thrS – Threonine--tRNA ligase, Clostridioides difficile

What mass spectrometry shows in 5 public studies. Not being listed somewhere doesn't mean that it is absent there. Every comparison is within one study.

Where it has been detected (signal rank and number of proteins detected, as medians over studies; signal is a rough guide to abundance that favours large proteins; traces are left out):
• cultured cells (Clostridioides difficile with Agathobacter rectalis)	#200 of 1700 (1 study)
• cultured cells	#240 of 1600 (3 studies, 160 to 260)

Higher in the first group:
• spores vs vegetative cells, in spores of Clostridioides difficile 630 vs vegetative cells of Clostridioides difficile 630 grown in culture: 1.6x (n=3)

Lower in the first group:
• co-culture with Bifidobacterium longum (separated by transwell membrane, 10 h) vs monoculture, in Clostridioides difficile ATCC 9689 cells grown in RCM medium in a transwell bottom chamber: 1.9x (n=4)